Bacillus subtilis yqeG (Probable phosphatase YqeG)

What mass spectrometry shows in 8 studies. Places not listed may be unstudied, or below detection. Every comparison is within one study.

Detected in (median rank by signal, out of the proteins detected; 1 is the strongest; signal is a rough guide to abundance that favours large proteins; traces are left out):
- cultured cells [rank 530 of 1700 (6 studies, 400 to 970)]
- pellicle biofilm [rank 690 of 2500 (1 study)]
- spores [rank 870 of 1300 (1 study)]

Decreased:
- 3% ethanol (60 min) vs untreated — Bacillus subtilis PY79 wild-type cells — 5-fold (n=3)
- 3% ethanol (60 min) vs untreated, in stressosome deletion strain — Bacillus subtilis PY79 cells with clean deletion of rsbRA-rsbS and all other stressosome components — 4-fold (n=3)
- 3% ethanol (60 min) vs untreated, in rsbRA/rsbS stop-codon strain — Bacillus subtilis PY79 cells with stop codons in rsbRA and rsbS and deletion of other stressosome components — 4.7-fold (n=3)
- 15 min at 54 °C vs before heat shock, wild type — Bacillus subtilis cultures grown in LB medium at 37 °C — 2-fold (n=3)
- 30 min at 54 °C vs before heat shock, ymcA deletion — Bacillus subtilis cultures grown in LB medium at 37 °C — 3-fold (n=3)
- 60 min at 54 °C vs before heat shock, ymcA deletion — Bacillus subtilis cultures grown in LB medium at 37 °C — 4-fold (n=3)
- transition phase vs late exponential phase, wild type — Bacillus subtilis 168 cells grown in LB — 1.8-fold (n=4)
- 20 h vs 8 h of biofilm growth — pellicle biofilm of Bacillus subtilis NCIB 3610 — 2.7-fold (n=3)
- 32 h vs 8 h of biofilm growth — pellicle biofilm of Bacillus subtilis NCIB 3610 — 3.3-fold (n=3)